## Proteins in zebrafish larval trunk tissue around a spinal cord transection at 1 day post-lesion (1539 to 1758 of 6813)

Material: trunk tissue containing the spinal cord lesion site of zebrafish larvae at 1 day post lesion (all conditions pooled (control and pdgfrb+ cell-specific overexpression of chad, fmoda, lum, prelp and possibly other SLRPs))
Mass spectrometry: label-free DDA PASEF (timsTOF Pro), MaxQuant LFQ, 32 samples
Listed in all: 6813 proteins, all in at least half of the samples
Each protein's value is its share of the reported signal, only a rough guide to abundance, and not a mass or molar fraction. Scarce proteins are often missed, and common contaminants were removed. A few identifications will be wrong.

rank,gene,protein_name,share (ppm),seen_in
1539,akt2,Non-specific serine/threonine protein kinase,92,32/32
1540,zgc:101810,,92,32/32
1541,si:ch1073-55a19.2,,92,32/32
1542,adam10a,Disintegrin and metalloproteinase domain-containing protein 10,91,32/32
1543,actr3b,Actin-related protein 3B,91,32/32
1544,rab3ip,RAB3A-interacting protein (rabin3),91,16/32
1545,snrpa1,Small nuclear ribonucleoprotein polypeptide A,91,32/32
1546,nexn,Nexilin (F actin-binding protein),91,32/32
1547,mapk1,Mitogen-activated protein kinase,91,32/32
1548,rab7,"RAB7, member RAS oncogene family",91,32/32
1549,smc3,Structural maintenance of chromosomes protein,91,32/32
1550,map7d1a,MAP7 domain-containing 1a,91,16/32
1551,ces3,Carboxylic ester hydrolase,91,32/32
1552,myo5aa,Myosin VAa,91,32/32
1553,tmem11,"Transmembrane protein 11, mitochondrial",91,32/32
1554,ppp5c,Serine/threonine-protein phosphatase,90,32/32
1555,chrna1,Acetylcholine receptor subunit alpha,90,32/32
1556,si:ch211-166a6.5,Si:ch211-166a6.5,90,32/32
1557,atp5if1a,"ATPase inhibitor A, mitochondrial",90,24/32
1558,man2b1,Alpha-mannosidase,90,32/32
1559,clic4,Chloride intracellular channel 4,90,32/32
1560,mrpl12,Mitochondrial ribosomal protein L12,90,32/32
1561,tomm40,translocase of Outer mitochondrial membrane 40 homolog (Yeast),90,32/32
1562,apoa4b.3,"Apolipoprotein A-IV b, tandem duplicate 2",90,32/32
1563,hsbp1b,Heat shock factor binding protein 1,90,32/32
1564,sgca,"Sarcoglycan, alpha",90,32/32
1565,myo6a,Unconventional myosin-6,90,32/32
1566,hsp90aa1.2,"Heat shock protein 90, alpha (cytosolic), class A member 1, tandem duplicate 2",90,32/32
1567,capn2l,Calcium-activated neutral proteinase 2,90,32/32
1568,p4ha1a,Procollagen-proline 4-dioxygenase,90,32/32
1569,nqo1,"NAD(P)H dehydrogenase, quinone 1",89,32/32
1570,cryl1,"Crystallin, lambda 1",89,32/32
1571,npsnl,Metalloendopeptidase,89,32/32
1572,aars,Alanine--tRNA ligase,89,32/32
1573,cat,Catalase,89,32/32
1574,si:ch211-284b7.3,CXXC motif containing zinc binding protein,89,32/32
1575,jph2,Junctophilin,89,32/32
1576,fam135a,Family with sequence similarity 135 member A,89,16/32
1577,hmcn1,Hemicentin 1,89,32/32
1578,gstt1b,Glutathione transferase,89,32/32
1579,pes,Pescadillo,89,32/32
1580,si:ch211-79l20.4,Vir-like m6A methyltransferase-associated,89,32/32
1581,hdlbpb,High density lipoprotein-binding protein b,89,32/32
1582,zgc:154046,Carnitine O-acetyltransferase,89,32/32
1583,parp1,Poly [ADP-ribose] polymerase 1,89,32/32
1584,ehd2b,EH-domain containing 2,89,32/32
1585,nup210,Nucleoporin 210,89,32/32
1586,alcamb,Activated leukocyte cell adhesion molecule b,89,32/32
1587,hsc70,Heat shock cognate 70,89,32/32
1588,suclg2,Succinate--CoA ligase,88,32/32
1589,arfip1,ADP-ribosylation factor-interacting protein 1 (arfaptin 1),88,32/32
1590,prpf40a,PRP40 pre-mRNA processing factor 40 homolog A (Yeast),88,32/32
1591,cpt1ab,Carnitine O-palmitoyltransferase,88,24/32
1592,lamb1a,"Laminin, beta 1a",88,32/32
1593,ndufb3,Complex I-B12,88,32/32
1594,parvb,"Parvin, beta",88,32/32
1595,cnot1,CCR4-NOT transcription complex subunit 1,88,32/32
1596,rpe65b,All-trans-retinyl ester 13-cis isomerohydrolase,88,32/32
1597,atp6v1d,V-type proton ATPase subunit D,88,32/32
1598,aldh8a1,2-aminomuconic semialdehyde dehydrogenase,87,32/32
1599,tfam,"Transcription factor A, mitochondrial",87,32/32
1600,slc25a42,Mitochondrial coenzyme A transporter SLC25A42,87,32/32
1601,si:ch211-271b14.1,,87,32/32
1602,cisd2,CDGSH iron-sulfur domain-containing protein 2,87,24/32
1603,fam49ba,Family with sequence similarity 49 member Ba,87,32/32
1604,clic1,Chloride intracellular channel protein,87,32/32
1605,gpx7,Glutathione peroxidase,87,32/32
1606,gstt1a,Glutathione transferase,87,32/32
1607,atp1b3b,Sodium/potassium-transporting ATPase subunit beta,87,32/32
1608,ppp3r1b,"Protein phosphatase 3 (formerly 2B), regulatory s1ubunit B, alpha isoform, b",87,32/32
1609,eml2,EMAP-like 2,87,32/32
1610,tp53bp1,"Tumor protein p53-binding protein, 1",87,32/32
1611,cdk16,Cyclin-dependent kinase 16,87,32/32
1612,hnrnpl2,Heterogeneous nuclear ribonucleoprotein L2,87,32/32
1613,rab5c,"RAB5C, member RAS oncogene family",87,32/32
1614,sept8a,Septin-8-A,87,32/32
1615,sf3a3,"Splicing factor 3a, subunit 3",87,32/32
1616,supt16h,FACT complex subunit,87,32/32
1617,tardbp,TAR DNA-binding protein 43,87,32/32
1618,nasp,Nuclear autoantigenic sperm protein (histone-binding),87,32/32
1619,plaa,Phospholipase A2-activating protein,87,32/32
1620,akap12b,A kinase (PRKA) anchor protein 12b,87,32/32
1621,s100a10a,Protein S100,87,32/32
1622,lemd1,LEM domain-containing protein 1,87,32/32
1623,gps1,G protein pathway suppressor 1,87,32/32
1624,rbm8a,RNA-binding protein 8A,87,32/32
1625,col28a1c,Collagen type XXVIII alpha 1 a,86,32/32
1626,adprh,ADP-ribosylarginine hydrolase,86,32/32
1627,twf2,Twinfilin-2,86,32/32
1628,ugp2b,UTP--glucose-1-phosphate uridylyltransferase,86,32/32
1629,lap3,Cysteinylglycine-S-conjugate dipeptidase,86,32/32
1630,pepd,Peptidase D,86,32/32
1631,s100a11,S100 calcium-binding protein A11,86,32/32
1632,arhgap5,Rho GTPase-activating protein 5,86,32/32
1633,prpf31,U4/U6 small nuclear ribonucleoprotein Prp31,86,32/32
1634,tnni2b.1,"Troponin I type 2b (skeletal, fast), tandem duplicate 1",86,32/32
1635,dnajb11,DnaJ heat shock protein family (Hsp40) member B11,86,32/32
1636,xpnpep1,"X-prolyl aminopeptidase (aminopeptidase P) 1, soluble",86,32/32
1637,erlin2,Erlin-2,86,32/32
1638,coro1a,Coronin,86,32/32
1639,vars,Valyl-tRNA synthetase,86,32/32
1640,eif6,Eukaryotic translation initiation factor 6,86,32/32
1641,fbn2b,Fibrillin 2b,86,32/32
1642,arpc5a,Actin-related protein 2/3 complex subunit 5,86,32/32
1643,timm13,Mitochondrial import inner membrane translocase subunit Tim13,86,32/32
1644,cstf3,"Cleavage stimulation factor, 3 pre-RNA, subunit 3",86,32/32
1645,vbp1,Prefoldin subunit 3,86,32/32
1646,LOC563265,Si:dkey-34l15.1,85,29/32
1647,gatd3,"Glutamine amidotransferase-like class 1 domain-containing protein 3, mitochondrial",85,32/32
1648,cluha,Clustered mitochondria protein homolog,85,32/32
1649,tbl2,Transducin beta-like 2,85,32/32
1650,spcs2,Signal peptidase complex subunit 2,85,32/32
1651,arvcfb,ARVCF delta catenin family member b,85,32/32
1652,sephs1,"Selenide, water dikinase 1",85,32/32
1653,pts,6-pyruvoyl tetrahydrobiopterin synthase,85,32/32
1654,prkcdb,Protein kinase C delta type,85,32/32
1655,apobb.2,"Apolipoprotein Bb, tandem duplicate 2",85,32/32
1656,oxsr1b,Non-specific serine/threonine protein kinase,85,32/32
1657,umps,OMPdecase,85,32/32
1658,adssl,Adenylosuccinate synthetase,85,32/32
1659,ostf1,Osteoclast-stimulating factor 1,85,32/32
1660,arpc5b,Actin-related protein 2/3 complex subunit 5,85,32/32
1661,srsf3b,Serine and arginine-rich-splicing factor 3b,85,32/32
1662,srgap2,SLIT-ROBO Rho GTPase-activating protein 2,84,32/32
1663,gmppb,Mannose-1-phosphate guanylyltransferase catalytic subunit beta,84,32/32
1664,si:dkeyp-80c12.10,ATP synthase membrane subunit DAPIT,84,32/32
1665,mat2aa,S-adenosylmethionine synthase,84,32/32
1666,sardh,Sarcosine dehydrogenase,84,32/32
1667,serpind1,"Serpin peptidase inhibitor, clade D (heparin cofactor), member 1",84,32/32
1668,cacna1sb,Voltage-dependent L-type calcium channel subunit alpha,84,32/32
1669,rab27a,Small monomeric GTPase,84,32/32
1670,cpsf6,Cleavage and polyadenylation specificity factor subunit 6,84,32/32
1671,ehd3,EH-domain-containing 3,84,32/32
1672,lama4,"Laminin, alpha 4",84,32/32
1673,dpysl3,Dihydropyrimidinase-related protein 3,84,32/32
1674,nfkb2,Nuclear factor of kappa light polypeptide gene enhancer in B-cells 2 (p49/p100),84,31/32
1675,mccc1,Methylcrotonoyl-CoA carboxylase 1 (alpha),84,32/32
1676,strn3,"Striatin, calmodulin-binding protein 3",84,32/32
1677,A0A2R8Q7Q0,Laminin_I domain-containing protein,84,32/32
1678,gart,AIR synthase,84,32/32
1679,srp72,Signal recognition particle subunit SRP72,84,32/32
1680,hapln1a,Hyaluronan and proteoglycan link protein 1a,83,32/32
1681,srpx,Sushi-repeat-containing protein,83,32/32
1682,eif1axb,Eukaryotic translation initiation factor 4C,83,32/32
1683,ptcd3,Small ribosomal subunit protein mS39,83,32/32
1684,scarb2b,Lysosome membrane protein 2 isoform X1,83,32/32
1685,hprt1,Hypoxanthine phosphoribosyltransferase,83,32/32
1686,ubap2a,Ubiquitin-associated protein 2a,83,32/32
1687,gnpda1,Glucosamine-6-phosphate isomerase,83,32/32
1688,ftsj3,pre-rRNA processing protein FTSJ3,83,32/32
1689,mrpl45,Mitochondrial ribosomal protein L45,83,32/32
1690,nt5c1bb,"5-nucleotidase, cytosolic IB b",83,32/32
1691,nudt5,Nudix (nucleoside diphosphate-linked moiety X)-type motif 5,83,32/32
1692,smdt1b,"Essential MCU regulator, mitochondrial",83,32/32
1693,emilin1a,EMILIN-1-A,83,32/32
1694,ptrhd1,Aminoacyl-tRNA hydrolase,83,32/32
1695,fbln1,Fibulin-1,83,32/32
1696,A0A2R8Q837,Integrin beta,83,32/32
1697,caprin1b,Cell cycle-associated protein 1b,82,32/32
1698,rhebl1,Small monomeric GTPase,82,32/32
1699,pds5a,Sister chromatid cohesion protein PDS5 homolog A,82,32/32
1700,abcf2a,"ATP-binding cassette, sub-family F (GCN20), member 2a",82,32/32
1701,mrpl1,Mitochondrial ribosomal protein L1,82,32/32
1702,si:ch211-241e1.3,Si:ch211-241e1.3,82,32/32
1703,ckba,Creatine kinase,82,32/32
1704,memo1,Protein MEMO1,82,32/32
1705,lman1,"Lectin, mannose-binding, 1",82,32/32
1706,spcs3,Signal peptidase complex subunit 3,82,32/32
1707,ctnnb1,Catenin beta-1,82,32/32
1708,coq8a,"Atypical kinase COQ8A, mitochondrial",82,32/32
1709,arl8a,ADP-ribosylation factor-like 8A,82,32/32
1710,nxn,Nucleoredoxin,82,32/32
1711,dtng,Dystrobrevin,82,32/32
1712,ddah1,Dimethylargininase,82,32/32
1713,ada,Adenosine deaminase,82,32/32
1714,casp3a,"Caspase 3, apoptosis-related cysteine peptidase a",82,32/32
1715,pah,Phe-4-monooxygenase,82,32/32
1716,hnrnpul1,Heterogeneous nuclear ribonucleoprotein U-like 1,82,32/32
1717,dnpep,Aspartyl aminopeptidase,81,32/32
1718,ptrfa,Caveolae-associated protein 1a,81,32/32
1719,psap,Prosaposin,81,32/32
1720,tnpo2,"Transportin 2 (Importin 3, Karyopherin beta 2b)",81,32/32
1721,blmh,Bleomycin hydrolase,81,32/32
1722,akr1a1b,Alcohol dehydrogenase (NADP(+)),81,32/32
1723,adka,Adenosine kinase,81,32/32
1724,dctn4,Dynactin 4,81,32/32
1725,LOC100536443,Glycine cleavage system H protein,81,32/32
1726,tnnt2c,Slow troponin T,81,32/32
1727,tssc4,U5 small nuclear ribonucleoprotein TSSC4,81,32/32
1728,ddx3,RNA helicase,81,32/32
1729,zgc:66350,Glutathione transferase,81,32/32
1730,rab18b,Ras-related protein Rab-18-B,81,32/32
1731,rprd1b,Regulation of nuclear pre-mRNA domain-containing 1B,81,32/32
1732,agrn,Agrin,81,32/32
1733,polr2eb,DNA-directed RNA polymerase II subunit E,80,32/32
1734,get3,ATPase GET3,80,32/32
1735,nhp2,H/ACA ribonucleoprotein complex subunit 2-like protein,80,32/32
1736,pxna,Paxillin,80,32/32
1737,sec24c,"SEC24 homolog C, COPII coat complex component",80,32/32
1738,LOC557217,6.8 kDa mitochondrial proteolipid-like,80,32/32
1739,hibch,"3-hydroxyisobutyryl-CoA hydrolase, mitochondrial",80,32/32
1740,enpp1,Ectonucleotide pyrophosphatase/phosphodiesterase 1,80,32/32
1741,gmps,Glutamine amidotransferase,80,32/32
1742,s100v2,S100 calcium-binding protein V2,80,32/32
1743,edf1,Endothelial differentiation-related factor 1 homolog,80,32/32
1744,yod1,Ubiquitin thioesterase OTU1,80,32/32
1745,hat1,Histone acetyltransferase type B catalytic subunit,80,32/32
1746,CABZ01073334.1,Far upstream element (FUSE)-binding protein 3,80,32/32
1747,mpp1,55 kDa erythrocyte membrane protein,79,32/32
1748,psme3,Proteasome activator subunit 3,79,32/32
1749,hibadha,3-hydroxyisobutyrate dehydrogenase,79,32/32
1750,tmpob,Thymopoietin b,79,32/32
1751,naa15b,"N-alpha-acetyltransferase 15, NatA auxiliary subunit b",79,32/32
1752,sh3d21,SH3 domain-containing 21,79,32/32
1753,ca6,Carbonic anhydrase,79,32/32
1754,leg1a,Protein leg1a,79,32/32
1755,vaspb,Vasodilator-stimulated phosphoprotein b,79,32/32
1756,dhx15,RNA helicase,79,32/32
1757,fk82c03,Uncharacterized protein LOC559113,79,32/32
1758,pdhx,Dihydrolipoamide acetyltransferase component of pyruvate dehydrogenase complex,79,32/32